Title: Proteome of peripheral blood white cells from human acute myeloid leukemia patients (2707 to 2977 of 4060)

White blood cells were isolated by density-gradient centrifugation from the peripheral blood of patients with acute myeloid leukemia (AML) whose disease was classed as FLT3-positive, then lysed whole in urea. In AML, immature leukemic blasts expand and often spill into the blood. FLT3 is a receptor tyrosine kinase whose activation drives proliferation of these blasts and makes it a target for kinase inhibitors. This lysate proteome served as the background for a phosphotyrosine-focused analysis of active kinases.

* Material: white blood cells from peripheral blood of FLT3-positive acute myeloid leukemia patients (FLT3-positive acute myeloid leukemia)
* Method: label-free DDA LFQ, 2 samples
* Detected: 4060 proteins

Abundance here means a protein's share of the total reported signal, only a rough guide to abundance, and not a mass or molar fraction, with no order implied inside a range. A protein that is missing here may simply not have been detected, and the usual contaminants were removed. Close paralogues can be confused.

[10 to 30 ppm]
{"Gene": "AAAS", "Protein name": "Aladin"}
{"Gene": "ABCF2", "Protein name": "ATP-binding cassette sub-family F member 2"}
{"Gene": "AGPAT2", "Protein name": "1-acyl-sn-glycerol-3-phosphate acyltransferase beta"}
{"Gene": "ALG10B/ALG10", "Protein name": "Dol-P-Glc:Glc(2)Man(9)GlcNAc(2)-PP-Dol alpha-1,2-glucosyltransferase"}
{"Gene": "ALG2", "Protein name": "Alpha-1,3/1,6-mannosyltransferase ALG2"}
{"Gene": "ARAP1", "Protein name": "Arf-GAP with Rho-GAP domain, ANK repeat and PH domain-containing protein 1"}
{"Gene": "ARHGAP30", "Protein name": "Rho GTPase-activating protein 30"}
{"Gene": "ARL6IP4", "Protein name": "ADP-ribosylation factor-like protein 6-interacting protein 4"}
{"Gene": "ARMC10", "Protein name": "Armadillo repeat-containing protein 10"}
{"Gene": "ARPC1A", "Protein name": "Actin-related protein 2/3 complex subunit 1A"}
{"Gene": "ASL", "Protein name": "Argininosuccinate lyase"}
{"Gene": "ATP6V0A1", "Protein name": "V-type proton ATPase 116 kDa subunit a 1"}
{"Gene": "ATP6V0A2", "Protein name": "V-type proton ATPase 116 kDa subunit a 2"}
{"Gene": "ATP6V0D1", "Protein name": "V-type proton ATPase subunit d 1"}
{"Gene": "BDH2", "Protein name": "Dehydrogenase/reductase SDR family member 6"}
{"Gene": "BLOC1S1", "Protein name": "Biogenesis of lysosome-related organelles complex 1 subunit 1"}
{"Gene": "BLOC1S5", "Protein name": "Biogenesis of lysosome-related organelles complex 1 subunit 5"}
{"Gene": "BSPRY", "Protein name": "B box and SPRY domain-containing protein"}
{"Gene": "BTF3", "Protein name": "Transcription factor BTF3"}
{"Gene": "CABIN1", "Protein name": "Calcineurin-binding protein cabin-1"}
{"Gene": "CAMK1D", "Protein name": "Calcium/calmodulin-dependent protein kinase type 1D"}
{"Gene": "CARHSP1", "Protein name": "Calcium-regulated heat-stable protein 1"}
{"Gene": "CAVIN2", "Protein name": "Caveolae-associated protein 2"}
{"Gene": "CCDC86", "Protein name": "Coiled-coil domain-containing protein 86"}
{"Gene": "CCDC90B", "Protein name": "Coiled-coil domain-containing protein 90B, mitochondrial"}
{"Gene": "CEBPA", "Protein name": "CCAAT/enhancer-binding protein alpha"}
{"Gene": "CETN2/CETN1", "Protein name": "Centrin-2"}
{"Gene": "CFAP20", "Protein name": "Cilia- and flagella-associated protein 20"}
{"Gene": "CFD", "Protein name": "Complement factor D"}
{"Gene": "CHD2", "Protein name": "Chromodomain-helicase-DNA-binding protein 2"}
{"Gene": "CIAO2B", "Protein name": "Cytosolic iron-sulfur assembly component 2B"}
{"Gene": "CLCC1", "Protein name": "Chloride channel CLIC-like protein 1"}
{"Gene": "COMMD10", "Protein name": "COMM domain-containing protein 10"}
{"Gene": "COMMD6", "Protein name": "COMM domain-containing protein 6"}
{"Gene": "COMMD9", "Protein name": "COMM domain-containing protein 9"}
{"Gene": "COX20", "Protein name": "Cytochrome c oxidase assembly protein COX20, mitochondrial"}
{"Gene": "CRACR2A", "Protein name": "EF-hand calcium-binding domain-containing protein 4B"}
{"Gene": "CRYL1", "Protein name": "Lambda-crystallin homolog"}
{"Gene": "CST3", "Protein name": "Cystatin-C"}
{"Gene": "CUL2", "Protein name": "Cullin-2"}
{"Gene": "DCAF7", "Protein name": "DDB1- and CUL4-associated factor 7"}
{"Gene": "DDB2", "Protein name": "DNA damage-binding protein 2"}
{"Gene": "DDX24", "Protein name": "ATP-dependent RNA helicase DDX24"}
{"Gene": "DDX52", "Protein name": "Probable ATP-dependent RNA helicase DDX52"}
{"Gene": "DGKA", "Protein name": "Diacylglycerol kinase alpha"}
{"Gene": "DGKZ", "Protein name": "Diacylglycerol kinase zeta"}
{"Gene": "DNAJC5", "Protein name": "DnaJ homolog subfamily C member 5"}
{"Gene": "DNAJC7", "Protein name": "DnaJ homolog subfamily C member 7"}
{"Gene": "DOK1", "Protein name": "Docking protein 1"}
{"Gene": "DPM3", "Protein name": "Dolichol-phosphate mannosyltransferase subunit 3"}
{"Gene": "DRG2", "Protein name": "Developmentally-regulated GTP-binding protein 2"}
{"Gene": "DSN1", "Protein name": "Kinetochore-associated protein DSN1 homolog"}
{"Gene": "DYNLT3", "Protein name": "Dynein light chain Tctex-type 3"}
{"Gene": "EHHADH", "Protein name": "Peroxisomal bifunctional enzyme"}
{"Gene": "EHMT1", "Protein name": "Histone-lysine N-methyltransferase EHMT1"}
{"Gene": "EIF2B5", "Protein name": "Translation initiation factor eIF2B subunit epsilon"}
{"Gene": "ELMOD2", "Protein name": "ELMO domain-containing protein 2"}
{"Gene": "ELP1", "Protein name": "Elongator complex protein 1"}
{"Gene": "EMC2", "Protein name": "ER membrane protein complex subunit 2"}
{"Gene": "EMG1", "Protein name": "Ribosomal RNA small subunit methyltransferase NEP1"}
{"Gene": "ERCC5", "Protein name": "DNA excision repair protein ERCC-5"}
{"Gene": "EXOC2", "Protein name": "Exocyst complex component 2"}
{"Gene": "FHIP2A", "Protein name": "FHF complex subunit HOOK interacting protein 2A"}
{"Gene": "FNTB", "Protein name": "Protein farnesyltransferase subunit beta"}
{"Gene": "FYTTD1", "Protein name": "UAP56-interacting factor"}
{"Gene": "GBF1", "Protein name": "Golgi-specific brefeldin A-resistance guanine nucleotide exchange factor 1"}
{"Gene": "GNL3", "Protein name": "Guanine nucleotide-binding protein-like 3"}
{"Gene": "GOSR1", "Protein name": "Golgi SNAP receptor complex member 1"}
{"Gene": "GP9", "Protein name": "Platelet glycoprotein IX"}
{"Gene": "GRWD1", "Protein name": "Glutamate-rich WD repeat-containing protein 1"}
{"Gene": "GSK3B", "Protein name": "Glycogen synthase kinase-3 beta"}
{"Gene": "GTF2E1", "Protein name": "General transcription factor IIE subunit 1"}
{"Gene": "HLA-C", "Protein name": "HLA class I histocompatibility antigen, C alpha chain"}
{"Gene": "IDI1", "Protein name": "Isopentenyl-diphosphate Delta-isomerase 1"}
{"Gene": "IL1RAP", "Protein name": "Interleukin-1 receptor accessory protein"}
{"Gene": "ILVBL", "Protein name": "2-hydroxyacyl-CoA lyase 2"}
{"Gene": "IMPACT", "Protein name": "Protein IMPACT"}
{"Gene": "INPP5D", "Protein name": "Phosphatidylinositol 3,4,5-trisphosphate 5-phosphatase 1"}
{"Gene": "INTS2", "Protein name": "Integrator complex subunit 2"}
{"Gene": "INTS4", "Protein name": "Integrator complex subunit 4"}
{"Gene": "INTS6", "Protein name": "Integrator complex subunit 6"}
{"Gene": "KDM5D/KDM5C", "Protein name": "Lysine-specific demethylase 5D"}
{"Gene": "LAT2", "Protein name": "Linker for activation of T-cells family member 2"}
{"Gene": "LEMD3", "Protein name": "Inner nuclear membrane protein Man1"}
{"Gene": "LIMK1", "Protein name": "LIM domain kinase 1"}
{"Gene": "LMF2", "Protein name": "Lipase maturation factor 2"}
{"Gene": "MAD1L1", "Protein name": "Mitotic spindle assembly checkpoint protein MAD1"}
{"Gene": "MAK16", "Protein name": "Protein MAK16 homolog"}
{"Gene": "MAN2B2", "Protein name": "Epididymis-specific alpha-mannosidase"}
{"Gene": "MAP2K1", "Protein name": "Dual specificity mitogen-activated protein kinase kinase 1"}
{"Gene": "MCAT", "Protein name": "Malonyl-CoA-acyl carrier protein transacylase, mitochondrial"}
{"Gene": "MCRIP1", "Protein name": "Mapk-regulated corepressor-interacting protein 1"}
{"Gene": "MED1", "Protein name": "Mediator of RNA polymerase II transcription subunit 1"}
{"Gene": "METTL16", "Protein name": "RNA N(6)-adenosine-methyltransferase METTL16"}
{"Gene": "MGAT2", "Protein name": "Alpha-1,6-mannosyl-glycoprotein 2-beta-N-acetylglucosaminyltransferase"}
{"Gene": "MGMT", "Protein name": "Methylated-DNA--protein-cysteine methyltransferase"}
{"Gene": "MMTAG2", "Protein name": "Multiple myeloma tumor-associated protein 2"}
{"Gene": "MRPL2", "Protein name": "Large ribosomal subunit protein uL2m"}
{"Gene": "MRPL40", "Protein name": "Large ribosomal subunit protein mL40"}
{"Gene": "MRPS17", "Protein name": "Small ribosomal subunit protein uS17m"}
{"Gene": "NAAA", "Protein name": "N-acylethanolamine-hydrolyzing acid amidase"}
{"Gene": "NCEH1", "Protein name": "Neutral cholesterol ester hydrolase 1"}
{"Gene": "NCK1", "Protein name": "SH2/SH3 adapter protein NCK1"}
{"Gene": "NCSTN", "Protein name": "Nicastrin"}
{"Gene": "NGLY1", "Protein name": "Peptide-N(4)-(N-acetyl-beta-glucosaminyl)asparagine amidase"}
{"Gene": "NIP7", "Protein name": "60S ribosome subunit biogenesis protein NIP7 homolog"}
{"Gene": "NOC2L", "Protein name": "Nucleolar complex protein 2 homolog"}
{"Gene": "NOL7", "Protein name": "U3 small nucleolar RNA-associated protein NOL7"}
{"Gene": "NRBP1", "Protein name": "Nuclear receptor-binding protein"}
{"Gene": "NT5DC1", "Protein name": "5'-nucleotidase domain-containing protein 1"}
{"Gene": "NUDT16", "Protein name": "U8 snoRNA-decapping enzyme"}
{"Gene": "PAIP1", "Protein name": "Polyadenylate-binding protein-interacting protein 1"}
{"Gene": "PCYOX1", "Protein name": "Prenylcysteine oxidase 1"}
{"Gene": "PGM3", "Protein name": "Phosphoacetylglucosamine mutase"}
{"Gene": "PICALM", "Protein name": "Phosphatidylinositol-binding clathrin assembly protein"}
{"Gene": "PLD3", "Protein name": "5'-3' exonuclease PLD3"}
{"Gene": "POLR2J", "Protein name": "DNA-directed RNA polymerase II subunit RPB11-a"}
{"Gene": "PPP4C", "Protein name": "Serine/threonine-protein phosphatase 4 catalytic subunit"}
{"Gene": "PRAF2", "Protein name": "PRA1 family protein 2"}
{"Gene": "PRPF39", "Protein name": "Pre-mRNA-processing factor 39"}
{"Gene": "PRPSAP2", "Protein name": "Phosphoribosyl pyrophosphate synthase-associated protein 2"}
{"Gene": "PSME3IP1", "Protein name": "PSME3-interacting protein"}
{"Gene": "PTCD3", "Protein name": "Small ribosomal subunit protein mS39"}
{"Gene": "PWP1", "Protein name": "Periodic tryptophan protein 1 homolog"}
{"Gene": "QNG1", "Protein name": "Queuosine 5'-phosphate N-glycosylase/hydrolase"}
{"Gene": "RAB9A", "Protein name": "Ras-related protein Rab-9A"}
{"Gene": "RBM5", "Protein name": "RNA-binding protein 5"}
{"Gene": "RBPJ", "Protein name": "Recombining binding protein suppressor of hairless"}
{"Gene": "RER1", "Protein name": "Protein RER1"}
{"Gene": "RFC1", "Protein name": "Replication factor C subunit 1"}
{"Gene": "RFLNB", "Protein name": "Refilin-B"}
{"Gene": "RIDA", "Protein name": "2-iminobutanoate/2-iminopropanoate deaminase"}
{"Gene": "RPL28", "Protein name": "Large ribosomal subunit protein eL28"}
{"Gene": "RTN4IP1", "Protein name": "NAD(P)H oxidoreductase RTN4IP1, mitochondrial"}
{"Gene": "SAA1/SAA2", "Protein name": "Serum amyloid A-1 protein"}
{"Gene": "SARDH", "Protein name": "Sarcosine dehydrogenase, mitochondrial"}
{"Gene": "SCAF1", "Protein name": "Splicing factor, arginine/serine-rich 19"}
{"Gene": "SCAF8", "Protein name": "SR-related and CTD-associated factor 8"}
{"Gene": "SEL1L", "Protein name": "Protein sel-1 homolog 1"}
{"Gene": "SELENOT", "Protein name": "Thioredoxin reductase-like selenoprotein T"}
{"Gene": "SERPINB8", "Protein name": "Serpin B8"}
{"Gene": "SH2D1A", "Protein name": "SH2 domain-containing protein 1A"}
{"Gene": "SH3GL1", "Protein name": "Endophilin-A2"}
{"Gene": "SLC25A19", "Protein name": "Mitochondrial thiamine pyrophosphate carrier"}
{"Gene": "SLC27A2", "Protein name": "Long-chain fatty acid transport protein 2"}
{"Gene": "SRC", "Protein name": "Proto-oncogene tyrosine-protein kinase Src"}
{"Gene": "SRGN", "Protein name": "Serglycin"}
{"Gene": "SSU72", "Protein name": "RNA polymerase II subunit A C-terminal domain phosphatase SSU72"}
{"Gene": "STAU1", "Protein name": "Double-stranded RNA-binding protein Staufen homolog 1"}
{"Gene": "STK11IP", "Protein name": "Serine/threonine-protein kinase 11-interacting protein"}
{"Gene": "STK38", "Protein name": "Serine/threonine-protein kinase 38"}
{"Gene": "STX18", "Protein name": "Syntaxin-18"}
{"Gene": "SYNJ2BP", "Protein name": "Synaptojanin-2-binding protein"}
{"Gene": "SZRD1", "Protein name": "SUZ RNA-binding domain-containing"}
{"Gene": "TAF10", "Protein name": "Transcription initiation factor TFIID subunit 10"}
{"Gene": "TARS3", "Protein name": "Threonine--tRNA ligase 2, cytoplasmic"}
{"Gene": "TATDN1", "Protein name": "Deoxyribonuclease TATDN1"}
{"Gene": "THNSL1", "Protein name": "Threonine synthase-like 1"}
{"Gene": "TLK2", "Protein name": "Serine/threonine-protein kinase tousled-like 2"}
{"Gene": "TLR5", "Protein name": "Toll-like receptor 5"}
{"Gene": "TMSB15B/TMSB15A", "Protein name": "Thymosin beta-15B"}
{"Gene": "TMX3", "Protein name": "Protein disulfide-isomerase TMX3"}
{"Gene": "TRPV2", "Protein name": "Transient receptor potential cation channel subfamily V member 2"}
{"Gene": "TSC22D4", "Protein name": "TSC22 domain family protein 4"}
{"Gene": "TTC9C", "Protein name": "Tetratricopeptide repeat protein 9C"}
{"Gene": "UBFD1", "Protein name": "Ubiquitin domain-containing protein UBFD1"}
{"Gene": "UQCC2", "Protein name": "Ubiquinol-cytochrome c reductase complex assembly factor 2"}
{"Gene": "URB1", "Protein name": "Nucleolar pre-ribosomal-associated protein 1"}
{"Gene": "UTP11", "Protein name": "Probable U3 small nucleolar RNA-associated protein 11"}
{"Gene": "UTP15", "Protein name": "U3 small nucleolar RNA-associated protein 15 homolog"}
{"Gene": "VEZF1", "Protein name": "Vascular endothelial zinc finger 1"}
{"Gene": "VWA5A", "Protein name": "von Willebrand factor A domain-containing protein 5A"}
{"Gene": "WASHC4", "Protein name": "WASH complex subunit 4"}
{"Gene": "WDR33", "Protein name": "pre-mRNA 3' end processing protein WDR33"}
{"Gene": "YIPF4", "Protein name": "Protein YIPF4"}
{"Gene": "YJU2", "Protein name": "Splicing factor YJU2"}
{"Gene": "ZFP36L2", "Protein name": "Zinc finger protein 36, C3H1 type-like 2"}
{"Gene": "ZMYM4", "Protein name": "Zinc finger MYM-type protein 4"}
{"Gene": "ZNF451", "Protein name": "E3 SUMO-protein ligase ZNF451"}

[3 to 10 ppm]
{"Gene name": "ALG6", "Description": "Dolichyl pyrophosphate Man9GlcNAc2 alpha-1,3-glucosyltransferase"}
{"Gene name": "ANO10", "Description": "Anoctamin-10"}
{"Gene name": "APOO", "Description": "MICOS complex subunit MIC26"}
{"Gene name": "ATP6V1F", "Description": "V-type proton ATPase subunit F"}
{"Gene name": "AUP1", "Description": "Lipid droplet-regulating VLDL assembly factor AUP1"}
{"Gene name": "B3GAT3", "Description": "Galactosylgalactosylxylosylprotein 3-beta-glucuronosyltransferase 3"}
{"Gene name": "BAZ1A", "Description": "Bromodomain adjacent to zinc finger domain protein 1A"}
{"Gene name": "BCL10", "Description": "B-cell lymphoma/leukemia 10"}
{"Gene name": "BCL2", "Description": "Apoptosis regulator Bcl-2"}
{"Gene name": "BRD2", "Description": "Bromodomain-containing protein 2"}
{"Gene name": "BST1", "Description": "ADP-ribosyl cyclase/cyclic ADP-ribose hydrolase 2"}
{"Gene name": "BTF3L4", "Description": "Transcription factor BTF3 homolog 4"}
{"Gene name": "CALCRL", "Description": "Calcitonin gene-related peptide type 1 receptor"}
{"Gene name": "CARMIL2", "Description": "Capping protein, Arp2/3 and myosin-I linker protein 2"}
{"Gene name": "CD180", "Description": "CD180 antigen"}
{"Gene name": "CD84", "Description": "SLAM family member 5"}
{"Gene name": "CENPC", "Description": "Centromere protein C"}
{"Gene name": "CEP170", "Description": "Centrosomal protein of 170 kDa"}
{"Gene name": "CEPT1", "Description": "Choline/ethanolaminephosphotransferase 1"}
{"Gene name": "CHD3", "Description": "Chromodomain-helicase-DNA-binding protein 3"}
{"Gene name": "CMSS1", "Description": "Protein CMSS1"}
{"Gene name": "CPSF4", "Description": "Cleavage and polyadenylation specificity factor subunit 4"}
{"Gene name": "CYB5A", "Description": "Cytochrome b5"}
{"Gene name": "CYP20A1", "Description": "Cytochrome P450 20A1"}
{"Gene name": "DDX51", "Description": "ATP-dependent RNA helicase DDX51"}
{"Gene name": "DDX54", "Description": "ATP-dependent RNA helicase DDX54"}
{"Gene name": "DEFA3/DEFA1", "Description": "Neutrophil defensin 3"}
{"Gene name": "DNMT3A", "Description": "DNA (cytosine-5)-methyltransferase 3A"}
{"Gene name": "DOK2", "Description": "Docking protein 2"}
{"Gene name": "EHMT2", "Description": "Histone-lysine N-methyltransferase EHMT2"}
{"Gene name": "FNBP4", "Description": "Formin-binding protein 4"}
{"Gene name": "GALNS", "Description": "N-acetylgalactosamine-6-sulfatase"}
{"Gene name": "HOOK3", "Description": "Protein Hook homolog 3"}
{"Gene name": "HSPA14", "Description": "Heat shock 70 kDa protein 14"}
{"Gene name": "IGLC1/IGLC6/IGLL5", "Description": "Immunoglobulin lambda constant 1"}
{"Gene name": "IMP4", "Description": "U3 small nucleolar ribonucleoprotein protein IMP4"}
{"Gene name": "KAT8", "Description": "Histone acetyltransferase KAT8"}
{"Gene name": "MARCHF5", "Description": "E3 ubiquitin-protein ligase MARCHF5"}
{"Gene name": "MARK3", "Description": "MAP/microtubule affinity-regulating kinase 3"}
{"Gene name": "MBD1", "Description": "Methyl-CpG-binding domain protein 1"}
{"Gene name": "MED12", "Description": "Mediator of RNA polymerase II transcription subunit 12"}
{"Gene name": "METTL13", "Description": "eEF1A lysine and N-terminal methyltransferase"}
{"Gene name": "MLKL", "Description": "Mixed lineage kinase domain-like protein"}
{"Gene name": "MRPL13", "Description": "Large ribosomal subunit protein uL13m"}
{"Gene name": "MRPL16", "Description": "Large ribosomal subunit protein uL16m"}
{"Gene name": "MRPL17", "Description": "Large ribosomal subunit protein bL17m"}
{"Gene name": "MRPL19", "Description": "Large ribosomal subunit protein bL19m"}
{"Gene name": "MRPS27", "Description": "Small ribosomal subunit protein mS27"}
{"Gene name": "MSH3", "Description": "DNA mismatch repair protein Msh3"}
{"Gene name": "NAA25", "Description": "N-alpha-acetyltransferase 25, NatB auxiliary subunit"}
{"Gene name": "NELFE", "Description": "Negative elongation factor E"}
{"Gene name": "NLE1", "Description": "Notchless protein homolog 1"}
{"Gene name": "OCLN", "Description": "Occludin"}
{"Gene name": "OSBPL11", "Description": "Oxysterol-binding protein-related protein 11"}
{"Gene name": "OTULIN", "Description": "Ubiquitin thioesterase otulin"}
{"Gene name": "PIH1D1", "Description": "PIH1 domain-containing protein 1"}
{"Gene name": "PLP2", "Description": "Proteolipid protein 2"}
{"Gene name": "PMM2", "Description": "Phosphomannomutase 2"}
{"Gene name": "PSMG2", "Description": "Proteasome assembly chaperone 2"}
{"Gene name": "PTGR3", "Description": "Prostaglandin reductase 3"}
{"Gene name": "PTPRCAP", "Description": "Protein tyrosine phosphatase receptor type C-associated protein"}
{"Gene name": "RAB8B", "Description": "Ras-related protein Rab-8B"}
{"Gene name": "RABL2B/RABL2A", "Description": "Rab-like protein 2B"}
{"Gene name": "RBM6", "Description": "RNA-binding protein 6"}
{"Gene name": "RDX", "Description": "Radixin"}
{"Gene name": "REEP4", "Description": "Receptor expression-enhancing protein 4"}
{"Gene name": "RIC8A", "Description": "Chaperone Ric-8A"}
{"Gene name": "RUNX2", "Description": "Runt-related transcription factor 2"}
{"Gene name": "S100A6", "Description": "Protein S100-A6"}
{"Gene name": "SCRN2", "Description": "Secernin-2"}
{"Gene name": "SHOC2", "Description": "Leucine-rich repeat protein SHOC-2"}
{"Gene name": "SIRT2", "Description": "NAD-dependent protein deacetylase sirtuin-2"}
{"Gene name": "SMARCAL1", "Description": "SWI/SNF-related matrix-associated actin-dependent regulator of chromatin subfamily A-like protein 1"}
{"Gene name": "SMC2", "Description": "Structural maintenance of chromosomes protein 2"}
{"Gene name": "SPATA20", "Description": "Spermatogenesis-associated protein 20"}
{"Gene name": "SRBD1", "Description": "S1 RNA-binding domain-containing protein 1"}
{"Gene name": "TACC1", "Description": "Transforming acidic coiled-coil-containing protein 1"}
{"Gene name": "TANGO2", "Description": "Transport and Golgi organization protein 2 homolog"}
{"Gene name": "THOC7", "Description": "THO complex subunit 7"}
{"Gene name": "TOR1AIP2", "Description": "Torsin-1A-interacting protein 2"}
{"Gene name": "TOX4", "Description": "TOX high mobility group box family member 4"}
{"Gene name": "TRIM21", "Description": "E3 ubiquitin-protein ligase TRIM21"}
{"Gene name": "TRIM56", "Description": "E3 ubiquitin-protein ligase TRIM56"}
{"Gene name": "TXNL4A", "Description": "Thioredoxin-like protein 4A"}
{"Gene name": "UBL5", "Description": "Ubiquitin-like protein 5"}
{"Gene name": "UBR7", "Description": "Putative E3 ubiquitin-protein ligase UBR7"}
{"Gene name": "UFSP2", "Description": "Ufm1-specific protease 2"}
{"Gene name": "UGDH", "Description": "UDP-glucose 6-dehydrogenase"}
{"Gene name": "UPF2", "Description": "Regulator of nonsense transcripts 2"}
{"Gene name": "VBP1", "Description": "Prefoldin subunit 3"}
{"Gene name": "WAC", "Description": "WW domain-containing adapter protein with coiled-coil"}
{"Gene name": "YARS2", "Description": "Tyrosine--tRNA ligase, mitochondrial"}